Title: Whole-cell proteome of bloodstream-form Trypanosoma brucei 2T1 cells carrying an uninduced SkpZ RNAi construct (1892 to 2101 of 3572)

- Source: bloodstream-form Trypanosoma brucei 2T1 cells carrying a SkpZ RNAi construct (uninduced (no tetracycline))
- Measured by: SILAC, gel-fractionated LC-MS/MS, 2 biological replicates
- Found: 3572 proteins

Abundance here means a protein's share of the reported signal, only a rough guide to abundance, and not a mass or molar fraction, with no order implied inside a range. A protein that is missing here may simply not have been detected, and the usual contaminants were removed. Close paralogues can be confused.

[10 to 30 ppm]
Gene name	Protein name
TAX-1	Protein TAX-1
Tb10.v4.0033	pumillo RNA binding protein PUF1
Tb11.02.5380b	exosome complex exonuclease RRP44p homologue, putative
Tb11.1400	Translation initiation factor eIF2B subunit delta
Tb11.v5.0670	retrotransposon hot spot (RHS) protein, putative
Tb11.v5.1020	retrotransposon hot spot (RHS) protein, putative
Tb927.1.1500	conserved protein, unknown function
Tb927.1.220	retrotransposon hot spot protein 1 (RHS1), putative
Tb927.1.2210	nucleosome assembly protein (NAP), putative
Tb927.1.2580	exosome-associated protein 1
Tb927.1.3450	Uncharacterized protein
Tb927.1.3820	ATP synthase subunit, putative
Tb927.1.4420	ABC transporter, putative
Tb927.1.4500	SNARE associated Golgi protein, putative
Tb927.1.480	leucine-rich repeat protein (LRRP), putative
Tb927.1.5030	leucine-rich repeat protein (LRRP), putative
Tb927.10.11520	mitochondrial import inner membrane translocase subunit tim13
Tb927.10.12190	RAB-interacting protein, putative
Tb927.10.12330	zinc finger protein family member, putative
Tb927.10.13450	hypothetical protein, conserved
Tb927.10.13510	zinc metallopeptidase, putative
Tb927.10.13513	Dpy-30 motif containing protein, putative
Tb927.10.13840	Domain of unknown function (DUF4475), putative
Tb927.10.13880	hypothetical protein, conserved
Tb927.10.14130	SRP19 protein, putative
Tb927.10.14220	hypothetical protein, conserved
Tb927.10.14340	hypothetical protein, conserved
Tb927.10.14380	Hsp70 protein, putative
Tb927.10.15280	Domain of Unknown Function (DUF1042), putative
Tb927.10.1580	MICOS complex subunit MIC10-1
Tb927.10.1730	Polyadenylation mediator complex protein PAMC3, putative
Tb927.10.1860	hypothetical protein, conserved
Tb927.10.2040	STE group serine/threonine-protein kinase, putative
Tb927.10.2320	Nucleoporin NUP41
Tb927.10.2340	SNARE domain containing protein, putative
Tb927.10.2470	Cleft lip and palate transmembrane protein 1 (CLPTM1), putative
Tb927.10.2950	hypothetical protein, conserved
Tb927.10.3090	hypothetical protein, conserved
Tb927.10.3160	hypothetical protein, conserved
Tb927.10.3390	predicted TLD domain protein
Tb927.10.350	protein kinase PK4, putative
Tb927.10.4290	hypothetical protein, conserved
Tb927.10.4950	U2 small nuclear ribonucleoprotein 16.5K
Tb927.10.5000	hypothetical protein, conserved
Tb927.10.5250	zinc finger protein family member, putative
Tb927.10.5310	SNF1-related protein kinases, putative
Tb927.10.6160	Sec34-like family, putative
Tb927.10.6550	Poly(ADP-ribose) polymerase and DNA-Ligase Zn-finger region/Zinc-finger (CX5CX6HX5H) motif containing protein, putative
Tb927.10.6650	G10 protein homologue, putative
Tb927.10.7280	pre-mRNA splicing factor ATP-dependent RNA helicase, putative
Tb927.10.7480	hypothetical protein, conserved
Tb927.10.7550	hypothetical protein, conserved
Tb927.10.7820	hypothetical protein, conserved
Tb927.10.7850	protein-L-isoaspartate, putative
Tb927.10.7940	methyltransferase, putative
Tb927.10.8140	EVE domain containing protein, putative
Tb927.10.8890	kinetoplast DNA-associated protein, putative
Tb927.10.8920	ras-like small GTPase, putative
Tb927.10.9260	hypothetical protein, conserved
Tb927.10.9330	hypothetical protein, conserved
Tb927.10.9660	Splicing factor CRN, putative
Tb927.10.9910	PSP1 C-terminal conserved region, putative
Tb927.11.10120	hypothetical protein, conserved
Tb927.11.10740	vacuolar sorting-associated protein-like, putative
Tb927.11.11940	protein phosphatase 2A, putative
Tb927.11.12240	cysteine peptidase, Clan CA, family C19, putative
Tb927.11.1230	hypothetical protein, conserved
Tb927.11.12940	Uncharacterised protein family (UPF0160), putative
Tb927.11.13080	hypothetical protein, conserved
Tb927.11.13470	PPPDE putative peptidase domain containing protein, putative
Tb927.11.13580	ubiquinone biosynthesis protein-like protein
Tb927.11.14690	Microtubule-binding protein MIP-T3, putative
Tb927.11.14910	protein phosphatase 2C, putative
Tb927.11.160	hypothetical protein, conserved
Tb927.11.16880	leucine-rich repeat protein (LRRP), putative
Tb927.11.1700	hypothetical protein, conserved
Tb927.11.190	elongation factor, putative
Tb927.11.2230	carnitine O-acetyltransferase, putative
Tb927.11.3070	ribosome assembly protein RRB1, putative
Tb927.11.3100	Present in the outer mitochondrial membrane proteome 13
Tb927.11.3290	Tripartite attachment complex protein 166
Tb927.11.3350	phospholipid-transporting ATPase 1-like protein, putative
Tb927.11.3480	Sin-like protein conserved region, putative
Tb927.11.3700	Uncharacterised ACR, YagE family COG1723, putative, unspecified product
Tb927.11.4380	ATP-dependent RNA helicase, putative
Tb927.11.440	conserved protein
Tb927.11.4550	Domain of unknown function (DUF4200), putative
Tb927.11.5040	leucine-rich repeat protein (LRRP), putative
Tb927.11.5370	hypothetical protein, conserved
Tb927.11.5860	AGC/RSK family serine/threonine kinase, putative
Tb927.11.6270	inositol-1,4,5-trisphosphate (IP3) 5-phosphatase, putative
Tb927.11.6430	hypothetical protein, conserved
Tb927.11.6790	Nucleolar protein 89
Tb927.11.710	SCAMP family, putative
Tb927.11.7213	Endoplasmic Reticulum-Golgi Intermediate Compartment (ERGIC)/Endoplasmic reticulum vesicle transporter, putative
Tb927.11.7530	long-chain-fatty-acid-CoA ligase, putative
Tb927.11.7570	ATP-grasp domain containing protein, putative
Tb927.11.7930	RNA polymerase B subunit RPB8, putative
Tb927.11.9290	Flagellum attachment zone protein 20
Tb927.11.9960	Protein of unknown function (DUF2870), putative
Tb927.2.1120	retrotransposon hot spot protein 4 (RHS4), point mutation
Tb927.2.1180	retrotransposon hot spot protein 3 (RHS3), putative
Tb927.2.3620	GTP-binding elongation factor Tu family, putative
Tb927.2.4780	hypothetical protein, conserved
Tb927.2.5150	TPR-repeat protein, putative
Tb927.3.1690	Mitochondrial ATP synthase subunit, putative
Tb927.3.2030	acylphosphatase, putative
Tb927.3.3100	peptidyl-prolyl cis-trans isomerase NIMA-interacting 4, putative
Tb927.3.3540	Nucleoporin NUP53b
Tb927.3.3670	Triple RNA binding domain protein 3
Tb927.3.3850	COPII coat assembly protein sec16
Tb927.3.4500	Fumarate hydratase class I, cytosolic
Tb927.3.4800	hypothetical protein, conserved
Tb927.3.4910	signal peptide peptidase, putative
Tb927.3.4940	5-histidylcysteine sulfoxide synthase, putative
Tb927.3.4980	hypothetical protein, conserved, frameshift
Tb927.3.5320	UBX domain-containing protein
Tb927.3.5570	syntaxin, putative
Tb927.3.640	hypothetical protein, conserved
Tb927.3.860	Acyl carrier protein, mitochondrial
Tb927.4.2380	sarcoplasmic reticulum glycoprotein, putative
Tb927.4.3040	Enriched in surface-labeled proteome protein 11
Tb927.4.3400	hypothetical protein, conserved
Tb927.4.3680	protein phosphatase 2C, putative
Tb927.4.4210	ATP-dependent zinc metalloprotease AFG3-like, putative
Tb927.4.4540	zinc finger domain, LSD1 subclass, putative
Tb927.4.4850	amino acid transporter, putative
Tb927.4.5180	tousled-like kinase I
Tb927.4.810	expression site-associated gene 5 (ESAG5) protein, putative
Tb927.5.1320	Kinetochore interacting protein 2
Tb927.5.1690	hypothetical protein, conserved
Tb927.5.2720	zinc finger protein ZPR1
Tb927.5.3920	Peroxisome biogenesis factor 6
Tb927.5.970	class I transcription factor A, subunit 6
Tb927.6.1550	Leucine-rich repeat, ribonuclease inhibitor subtype domain-containing protein
Tb927.6.1970	nuclear cap binding protein
Tb927.6.2130	nuclear movement protein, putative
Tb927.6.2320	hypothetical protein, conserved
Tb927.6.3020	hypothetical protein, conserved
Tb927.6.3140	Ubiquitin-like protein 11
Tb927.6.3210	Adenylate kinase, nuclear
Tb927.6.3810	hypothetical protein, conserved
Tb927.6.3870	RNA-binding protein, putative
Tb927.6.4630	kinetoplastid-specific phospho-protein phosphatase, putative
Tb927.6.4650	UV excision repair RAD23 protein, putative
Tb927.6.4710	calmodulin, putative
Tb927.6.5030	Component of motile flagella protein 46
Tb927.7.2200	mitochondrial import inner membrane translocase subunit tim9
Tb927.7.270	Ribosome production factor 2 homolog
Tb927.7.3360	farnesyl pyrophosphate synthase
Tb927.7.4220	WD domain, G-beta repeat/Dip2/Utp12 Family, putative
Tb927.7.4340	Protein of unknown function (DUF1253), putative
Tb927.7.4690	hypothetical protein
Tb927.7.530	FYVE zinc finger, putative
Tb927.7.5310	YEATS family, putative
Tb927.7.5480	dihydrofolate reductase-thymidylate synthase
Tb927.7.550	WD domain, G-beta repeat, putative
Tb927.7.5930	Protein Associated with Differentiation 1
Tb927.7.6180	hypothetical protein, conserved
Tb927.7.6270	peptidase t, putative
Tb927.7.6420	hypothetical protein, conserved
Tb927.7.650	Nucleolar protein 105
Tb927.7.6770	Acyl CoA binding protein, putative
Tb927.7.7050	hypothetical protein, conserved
Tb927.7.880	RNA-binding protein, putative
Tb927.7.900	hypothetical protein, conserved
Tb927.8.1120	hypothetical protein, conserved
Tb927.8.1230	hypothetical protein, conserved
Tb927.8.1500	hypothetical protein, conserved
Tb927.8.3280	Beta-lactamase superfamily domain containing protein, putative
Tb927.8.3380	succinate dehydrogenase iron-sulfur subunit
Tb927.8.3590	hypothetical protein, conserved
Tb927.8.3630	folate transporter, putative
Tb927.8.3710	3-5 exonuclease
Tb927.8.4380	Archaic translocase of outer membrane 12 kDa subunit
Tb927.8.4390	translation initiation factor eIF-2B subunit beta, putative
Tb927.8.4820	eukaryotic translation initiation factor 4 gamma 3
Tb927.8.4910	hypothetical protein, conserved
Tb927.8.5520	hypothetical protein, conserved
Tb927.8.560	hypothetical protein, conserved
Tb927.8.5640	putative succinate dehydrogenase subunit
Tb927.8.6450	inhibitor of cysteine peptidase
Tb927.8.6460	kinase binding protein CGI-121, putative
Tb927.8.7090	Component of IIS longevity pathway SMK-1, putative
Tb927.8.710	RNA-binding protein, putative
Tb927.8.7260	kinetoplast-associated protein, putative
Tb927.8.7790	zinc finger domain, LSD1 subclass, putative
Tb927.8.7970	hypothetical protein
Tb927.8.7990	Thioredoxin-like/Protein of unknown function (DUF3638)/Protein of unknown function (DUF3645), putative
Tb927.9.10200	hypothetical protein, conserved
Tb927.9.10250	small nuclear ribonucleoprotein Sm-F
Tb927.9.10690	Protein of unknown function (DUF2009), putative
Tb927.9.11030	cAMP-dependent protein kinase catalytic subunit 2
Tb927.9.11150	hypothetical protein, conserved
Tb927.9.11220	tRNA import complex component, putative
Tb927.9.11800	MATE efflux family protein, putative
Tb927.9.13030	QA-SNARE protein putative
Tb927.9.1380	hypothetical protein, conserved
Tb927.9.15470	kinesin, putative
Tb927.9.1560	DnaJ domain containing protein, putative
Tb927.9.1700	btb/poz domain containing protein, putative
Tb927.9.2290	hypothetical protein, conserved
Tb927.9.3630	BSD domain containing protein, putative
Tb927.9.4370	GTPase activating protein, putative
Tb927.9.4390	DNA-damage inducible protein DDI1-like protein
Tb927.9.6320	hypothetical protein, conserved
Tb927.9.7070	exosome complex exonuclease RRP40
Tb927.9.7250	hypothetical protein, conserved
Tb927.9.8180	hypothetical protein, conserved
Tb927.9.9100	hypothetical protein, conserved